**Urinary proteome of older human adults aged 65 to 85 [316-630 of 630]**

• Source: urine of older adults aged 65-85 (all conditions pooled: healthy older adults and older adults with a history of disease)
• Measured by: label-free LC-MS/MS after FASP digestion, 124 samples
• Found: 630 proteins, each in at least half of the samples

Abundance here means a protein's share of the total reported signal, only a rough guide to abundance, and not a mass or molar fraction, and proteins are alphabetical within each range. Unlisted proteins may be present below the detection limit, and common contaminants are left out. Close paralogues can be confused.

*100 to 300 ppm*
Alpha-amylase 2B (AMY2B); Anthrax toxin receptor 1 (ANTXR1); Annexin A11 (ANXA11); Argininosuccinate synthase (ASS1); Beta-1,4-glucuronyltransferase 1 (B4GAT1); Basal cell adhesion molecule (BCAM); Biglycan (BGN); Complement C1r subcomponent (C1R); Carbonic anhydrase 1 (CA1); CD177 antigen (CD177); CD320 antigen (CD320); HLA class II histocompatibility antigen gamma chain (CD74); Chromogranin-A (CHGA).
Cartilage intermediate layer protein 2 (CILP2); Coactosin-like protein (COTL1); Cornulin (CRNN); Procathepsin L (CTSL); Stromal cell-derived factor 1 (CXCL12); Dystroglycan 1 (DAG1); Putative hydrolase DDAH2 (DDAH2); Aromatic-L-amino-acid decarboxylase (DDC); Deoxyribonuclease-2-alpha (DNASE2); Endothelial cell-selective adhesion molecule (ESAM); Fibulin-5 (FBLN5); Fibulin-7 (FBLN7); Fructose-1,6-bisphosphatase 1 (FBP1).
Fibrinogen gamma chain (FGG); Filamin-B (FLNB); Filamin-C (FLNC); Growth/differentiation factor 15 (GDF15); Glutathione peroxidase 3 (GPX3); Beta-hexosaminidase subunit beta (HEXB); Heat shock cognate 71 kDa protein (HSPA8); Heat shock protein beta-1 (HSPB1); Immunoglobulin lambda variable 1-51 (IGLV1-51); Immunoglobulin lambda variable 7-43 (IGLV7-43); Phosphatidylcholine-sterol acyltransferase (LCAT); L-lactate dehydrogenase A chain (LDHA); Latent-transforming growth factor beta-binding protein 4 (LTBP4).
Ly-6/neurotoxin-like protein 1 (LYNX1); Lysozyme C (LYZ); Melanotransferrin (MELTF); Migration and invasion enhancer 1 (MIEN1); Mesothelin (MSLN); Alpha-N-acetylgalactosaminidase (NAGA); Neural cell adhesion molecule 1 (NCAM1); Protocadherin-1 (PCDH1); Putative phospholipase B-like 2 (PLBD2); Peptidyl-prolyl cis-trans isomerase A (PPIA); Peptidyl-prolyl cis-trans isomerase B (PPIB); Peroxiredoxin-2 (PRDX2); Peroxiredoxin-6 (PRDX6).
Prostasin (PRSS8); Receptor-type tyrosine-protein phosphatase gamma (PTPRG); Ribonuclease T2 (RNASET2); Putative ribosomal protein uL10-like (RPLP0P6); Retinoid-inducible serine carboxypeptidase (SCPEP1); Methanethiol oxidase (SELENBP1); Alpha-2-antiplasmin (SERPINF2); Amino acid transporter heavy chain SLC3A2 (SLC3A2); Kunitz-type protease inhibitor 1 (SPINT1); Transaldolase (TALDO1); Tenascin (TNC); Transthyretin (TTR); Thioredoxin (TXN).

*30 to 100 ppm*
Alpha-2-macroglobulin-like protein 1 (A2ML1); ADAMTS-like protein 4 (ADAMTSL4); Adhesion G-protein coupled receptor G1 (ADGRG1); Adenosylhomocysteinase (AHCY); Aldo-keto reductase family 1 member A1 (AKR1A1); Aldo-keto reductase family 1 member B1 (AKR1B1); Aldehyde dehydrogenase 1A1 (ALDH1A1); Alpha-amylase 1 (AMY1A).
Annexin A3 (ANXA3); Annexin A5 (ANXA5); Diamine oxidase [copper-containing] (AOC1); Serum amyloid P-component (APCS); Apolipoprotein M (APOM); ADP-ribosylation factor 1 (ARF1/ARF3); Actin-related protein 2/3 complex subunit 2 (ARPC2); Beta-1,4-galactosyltransferase 1 (B4GALT1).
BRO1 domain-containing protein BROX (BROX); ADP-ribosyl cyclase/cyclic ADP-ribose hydrolase 2 (BST1); Ester hydrolase C11orf54 (C11orf54); UPF0764 protein C16orf89 (C16orf89); Complement component C9 (C9); Carbonic anhydrase 2 (CA2); Calbindin (CALB1); Cathelicidin antimicrobial peptide (CAMP).
Adenylyl cyclase-associated protein 1 (CAP1); Calpain-1 catalytic subunit (CAPN1); Catalase (CAT); CCN family member 2 (CCN2); Cell division control protein 42 homolog (CDC42); Cadherin-6 (CDH6); Cadherin-related family member 2 (CDHR2); Cadherin-related family member 5 (CDHR5).
Complement factor H-related protein 1 (CFHR1); Neural cell adhesion molecule L1-like protein (CHL1); Chondrolectin (CHODL); Cartilage intermediate layer protein 1 (CILP); C-type lectin domain family 14 member A (CLEC14A); C-type lectin domain family 4 member G (CLEC4G); Chloride intracellular channel protein 1 (CLIC1); Cytosolic non-specific dipeptidase (CNDP2).
Contactin-1 (CNTN1); Cochlin (COCH); Collagen alpha-2(IV) chain (COL4A2); Carboxypeptidase Z (CPZ); Cathepsin G (CTSG); Acyl-CoA-binding protein (DBI); Epithelial discoidin domain-containing receptor 1 (DDR1); EF-hand calcium-binding domain-containing protein 14 (EFCAB14).
EGF-containing fibulin-like extracellular matrix protein 2 (EFEMP2); Ephrin-A1 (EFNA1); Ephrin-B1 (EFNB1); Eukaryotic translation initiation factor 6 (EIF6); Exocyst complex component 3-like protein 4 (EXOC3L4); Ezrin (EZR); Coagulation factor XII (F12); Fatty acid-binding protein, liver (FABP1).
Protein FAM3B (FAM3B); Protein FAM3C (FAM3C); IgGFc-binding protein (FCGBP); Ficolin-2 (FCN2); Fibrinogen beta chain (FGB); Fibroblast growth factor receptor 1 (FGFR1); Tissue alpha-L-fucosidase (FUCA1); Plasma alpha-L-fucosidase (FUCA2).
Frizzled-4 (FZD4); Rab GDP dissociation inhibitor beta (GDI2); Glycoprotein integral membrane protein 1 (GINM1); Alpha-galactosidase A (GLA); Golgi apparatus protein 1 (GLG1); Glutamine synthetase (GLUL); Guanine nucleotide-binding protein G(I)/G(S)/G(T) subunit beta-2 (GNB2/GNB4); Aspartate aminotransferase, cytoplasmic (GOT1).
Platelet glycoprotein Ib alpha chain (GP1BA); Glypican-4 (GPC4); Glucose-6-phosphate isomerase (GPI); Transmembrane glycoprotein NMB (GPNMB); Integral membrane protein GPR180 (GPR180); Glutathione reductase, mitochondrial (GSR); Glutathione S-transferase omega-1 (GSTO1); Hepatocyte growth factor activator serine protease (HGFAC).
Endoplasmic reticulum chaperone BiP (HSPA5); Isocitrate dehydrogenase [NADP] cytoplasmic (IDH1); Insulin-like growth factor-binding protein 3 (IGFBP3); IGF-like family receptor 1 (IGFLR1); Immunoglobulin lambda variable 3-19 (IGLV3-19); Inter-alpha-trypsin inhibitor heavy chain H2 (ITIH2); Involucrin (IVL); Keratin, type II cytoskeletal 8 (KRT8).
Layilin (LAYN); Low-density lipoprotein receptor (LDLR); Leukocyte immunoglobulin-like receptor subfamily A member 5 (LILRA5); Leukocyte immunoglobulin-like receptor subfamily B member 4 (LILRB4); Prolow-density lipoprotein receptor-related protein 1 (LRP1); Limbic system-associated membrane protein (LSAMP); Epididymis-specific alpha-mannosidase (MAN2B2); Malate dehydrogenase, cytoplasmic (MDH1).
Multiple epidermal growth factor-like domains protein 8 (MEGF8); Matrix metalloproteinase-9 (MMP9); Molybdopterin synthase sulfur carrier subunit (MOCS2); Myosin-9 (MYH9); Neuroblastoma suppressor of tumorigenicity 1 (NBL1); Natural cytotoxicity triggering receptor 3 ligand 1 (NCR3LG1); Neogenin (NEO1); NHL repeat-containing protein 3 (NHLRC3).
Nucleoside diphosphate kinase B (NME2/NME2P1); Oxidized low-density lipoprotein receptor 1 (OLR1); Protein disulfide-isomerase (P4HB); Parkinson disease protein 7 (PARK7); Protocadherin-12 (PCDH12); Programmed cell death 1 ligand 2 (PDCD1LG2); Platelet-derived growth factor receptor beta (PDGFRB); Phosphatidylethanolamine-binding protein 4 (PEBP4).
Platelet endothelial cell adhesion molecule (PECAM1); Phosphoglycerate mutase 1 (PGAM1); 6-phosphogluconate dehydrogenase, decarboxylating (PGD); 14 kDa phosphohistidine phosphatase (PHPT1); Lysosomal phospholipase A and acyltransferase (PLA2G15); Purine nucleoside phosphorylase (PNP); Receptor-type tyrosine-protein phosphatase eta (PTPRJ); Nicotinate-nucleotide pyrophosphorylase [carboxylating] (QPRT).
Ras-related C3 botulinum toxin substrate 1 (RAC1/RAC3); Ras-related protein Rap-1b (RAP1B/RAP1BL); Retinol-binding protein 5 (RBP5); Tumor necrosis factor receptor superfamily member 19L (RELT); Resistin (RETN); Protein S100-A12 (S100A12); Protein S100-P (S100P); Syndecan-4 (SDC4).
45 kDa calcium-binding protein (SDF4); Protein sidekick-1 (SDK1); Pigment epithelium-derived factor (SERPINF1); Neuroserpin (SERPINI1); 14-3-3 protein sigma (SFN); Solute carrier family 12 member 1 (SLC12A1); Choline transporter-like protein 2 (SLC44A2); Stomatin (STOM).
Sushi domain-containing protein 5 (SUSD5); Metalloproteinase inhibitor 1 (TIMP1); Transketolase (TKT); Transmembrane protein 106A (TMEM106A); Thyrotropin-releasing hormone-degrading ectoenzyme (TRHDE); Versican core protein (VCAN); Vinculin (VCL); Pantetheinase (VNN1).
Vacuolar protein sorting-associated protein 4B (VPS4B); Xaa-Pro aminopeptidase 2 (XPNPEP2); 14-3-3 protein epsilon (YWHAE).

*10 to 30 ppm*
Angiotensin-converting enzyme (ACE); Angiotensin-converting enzyme 2 (ACE2); Adhesion G protein-coupled receptor F5 (ADGRF5); Adhesion G protein-coupled receptor L1 (ADGRL1); Neuroblast differentiation-associated protein AHNAK (AHNAK); Rho GDP-dissociation inhibitor 2 (ARHGDIB); Arylsulfatase B (ARSB); V-type proton ATPase subunit S1 (ATP6AP1).
Renin receptor (ATP6AP2); V-type proton ATPase catalytic subunit A (ATP6V1A); Flavin reductase (NADPH) (BLVRB); Calmodulin (CALM1); F-actin-capping protein subunit beta (CAPZB); Carbonyl reductase [NADPH] 1 (CBR1); Myeloid cell surface antigen CD33 (CD33); CD5 antigen-like (CD5L).
CD99 antigen-like protein 2 (CD99L2); Carboxymethylenebutenolidase homolog (CMBL); Protein CREG1 (CREG1); Alpha-crystallin B chain (CRYAB); Lambda-crystallin homolog (CRYL1); Macrophage colony-stimulating factor 1 receptor (CSF1R); Cytochrome c (CYCS); Extracellular matrix protein 1 (ECM1).
Ephrin type-B receptor 6 (EPHB6); ERO1-like protein alpha (ERO1A); Envoplakin (EVPL); Fumarylacetoacetase (FAH); Protein FAM151A (FAM151A); Fibroblast growth factor receptor 2 (FGFR2); FRAS1-related extracellular matrix protein 2 (FREM2); Follistatin-related protein 1 (FSTL1).
Ferritin light chain (FTL); Frizzled-7 (FZD7/FZD2); Lactoylglutathione lyase (GLO1); Glutaredoxin-1 (GLRX); Glypican-1 (GPC1); Glutathione S-transferase Mu 3 (GSTM3); Heat shock protein HSP 90-alpha (HSP90AA1); Hyaluronidase-1 (HYAL1).
Intercellular adhesion molecule 1 (ICAM1); Interferon alpha/beta receptor 2 (IFNAR2); Insulin-like growth factor-binding protein complex acid labile subunit (IGFALS); Immunoglobulin lambda constant 7 (IGLC7); Interleukin-10 receptor subunit beta (IL10RB); Ketohexokinase (KHK); Keratin, type I cytoskeletal 18 (KRT18); Laminin subunit gamma-1 (LAMC1).
Leucine-rich repeat-containing protein 15 (LRRC15); Lymphocyte antigen 6D (LY6D); Alpha-mannosidase 2 (MAN2A1); Beta-mannosidase (MANBA); Malate dehydrogenase, mitochondrial (MDH2); 3-mercaptopyruvate sulfurtransferase (MPST); Mucin-20 (MUC20); Myeloid-derived growth factor (MYDGF).
Myosin light polypeptide 6 (MYL6); Myosin light chain kinase, smooth muscle (MYLK); Neurotrimin (NTM); Programmed cell death protein 6 (PDCD6); Protein disulfide-isomerase A3 (PDIA3); Elafin (PI3); Plastin-3 (PLS3); Peroxiredoxin-5, mitochondrial (PRDX5).
Prominin-1 (PROM1); Proteasome activator complex subunit 1 (PSME1); Receptor-type tyrosine-protein phosphatase-like N (PTPRN); Receptor-type tyrosine-protein phosphatase S (PTPRS); Ras-related protein Rab-10 (RAB10); Retinoic acid receptor responder protein 1 (RARRES1); Inactive tyrosine-protein kinase transmembrane receptor ROR1 (ROR1); Signal peptide, CUB and EGF-like domain-containing protein 2 (SCUBE2).
Serpin B13 (SERPINB13); Heparin cofactor 2 (SERPIND1); Solute carrier family 12 member 3 (SLC12A3); Choline transporter-like protein 4 (SLC44A4); Superoxide dismutase [Cu-Zn] (SOD1); Serine protease inhibitor Kazal-type 5 (SPINK5); Thrombomodulin (THBD); Thrombospondin-1 (THBS1).
Tropomyosin alpha-4 chain (TPM4); Tubulin alpha-1B chain (TUBA1B); Tubulin beta-4B chain (TUBB4B); Transitional endoplasmic reticulum ATPase (VCP); Vimentin (VIM).

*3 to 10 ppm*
Apolipoprotein B-100 (APOB); ATP synthase F(1) complex subunit beta, mitochondrial (ATP5F1B); Calcium-binding protein 39 (CAB39); Cadherin-15 (CDH15); Complement factor D (CFD); Creatine kinase B-type (CKB); Copine-3 (CPNE3); Desmoplakin (DSP); EH domain-containing protein 1 (EHD1); Endomucin (EMCN); Gamma-glutamylaminecyclotransferase (GGACT); Glutathione hydrolase 6 (GGT6); Ras GTPase-activating-like protein IQGAP1 (IQGAP1); T-cell immunomodulatory protein (ITFG1); Peptidyl-prolyl cis-trans isomerase C (PPIC); Periplakin (PPL); Sex hormone-binding globulin (SHBG); Talin-1 (TLN1).